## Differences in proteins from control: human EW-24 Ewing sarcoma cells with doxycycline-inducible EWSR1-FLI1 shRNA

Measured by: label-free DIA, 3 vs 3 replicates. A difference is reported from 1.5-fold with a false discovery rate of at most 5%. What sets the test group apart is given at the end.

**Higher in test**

| gene | accession | description | factor | consistent replicates |
| --- | --- | --- | --- | --- |
| NCCRP1 | Q6ZVX7 | F-box only protein 50 | 4.3× | 3/3 |
| NEFL | P07196 | Neurofilament light polypeptide | 2.8× | 3/3 |
| CRABP1 | P29762 | Cellular retinoic acid-binding protein 1 | 2.4× | 3/3 |
| PDE5A | O76074 | cGMP-specific 3',5'-cyclic phosphodiesterase | 1.8× | 3/3 |
| ALDH1A1 | P00352 | Aldehyde dehydrogenase 1A1 | 1.7× | 3/3 |
| SRGAP1 | Q7Z6B7 | SLIT-ROBO Rho GTPase-activating protein 1 | 1.7× | 3/3 |
| TIPARP | Q7Z3E1 | Protein mono-ADP-ribosyltransferase TIPARP | 1.7× | 3/3 |
| CCDC158 | Q5M9N0 | Coiled-coil domain-containing protein 158 | 1.7× | 3/3 |
| ANXA1 | P04083 | Annexin A1 | 1.7× | 3/3 |
| MARCKS | P29966 | Myristoylated alanine-rich C-kinase substrate | 1.7× | 3/3 |
| GMIP | Q9P107 | GEM-interacting protein | 1.7× | 3/3 |
| INA | Q16352 | Alpha-internexin | 1.7× | 3/3 |
| VIM | P08670 | Vimentin | 1.7× | 3/3 |
| ISLR | O14498 | Immunoglobulin superfamily containing leucine-rich repeat protein | 1.6× | 3/3 |
| HSD17B11 | Q8NBQ5 | Estradiol 17-beta-dehydrogenase 11 | 1.6× | 3/3 |
| SULT1E1 | P49888 | Sulfotransferase 1E1 | 1.5× | 3/3 |
| CALD1 | Q05682 | Caldesmon | 1.5× | 3/3 |
| PRND | Q9UKY0 | Prion-like protein doppel | 1.5× | 3/3 |
| SNTB2 | Q13425 | Beta-2-syntrophin | 1.5× | 3/3 |

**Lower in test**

| gene | protein id | name | factor | consistent replicates |
| --- | --- | --- | --- | --- |
| SYNPR | Q8TBG9 | Synaptoporin | 2.1× | 3/3 |
| CYP4F22 | Q6NT55 | Ultra-long-chain fatty acid omega-hydroxylase | 1.9× | 3/3 |
| OLFML3 | Q9NRN5 | Olfactomedin-like protein 3 | 1.7× | 3/3 |
| OAS1 | P00973 | 2'-5'-oligoadenylate synthase 1 | 1.7× | 3/3 |
| ALPL | P05186 | Alkaline phosphatase, tissue-nonspecific isozyme | 1.6× | 3/3 |
| AMER2 | Q8N7J2 | APC membrane recruitment protein 2 | 1.6× | 3/3 |
| LRATD2 | Q96KN1 | Protein LRATD2 | 1.5× | 3/3 |
| CCNB1 | P14635 | G2/mitotic-specific cyclin-B1 | 1.5× | 3/3 |
| ELMOD2 | Q8IZ81 | ELMO domain-containing protein 2 | 1.5× | 3/3 |
| SKP2 | Q13309 | S-phase kinase-associated protein 2 | 1.5× | 3/3 |

The comparison: doxycycline-induced EWSR1-FLI1 knockdown vs untreated. EW-24 Ewing sarcoma cells with a doxycycline-inducible shRNA against the EWSR1-FLI1 fusion oncogene were treated with doxycycline for 96 hours and compared with untreated cells. The fusion acts as an aberrant transcription factor that sustains the tumour's gene programme, so proteins that shift after its knockdown are candidate fusion-dependent genes. Label-free data-independent acquisition was used on whole-cell lysates.

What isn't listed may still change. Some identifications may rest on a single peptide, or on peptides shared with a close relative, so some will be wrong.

The response is modest in this line. Cytoskeletal and mesenchymal proteins such as vimentin, caldesmon and annexin A1 rise, while cell-cycle proteins cyclin B1 and SKP2 fall, in keeping with reduced proliferation after loss of the fusion. Knockdown efficiency could not be checked directly because the fusion itself was not quantified.